Title: DG O-38:7

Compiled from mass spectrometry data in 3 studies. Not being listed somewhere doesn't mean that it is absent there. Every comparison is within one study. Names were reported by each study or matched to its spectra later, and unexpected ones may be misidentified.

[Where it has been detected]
• epididymal adipose tissue (Mus musculus); 1 study
• liver (Mus musculus); 1 study
• skeletal muscle (Mus musculus); 1 study
• heart (Mus musculus); 1 study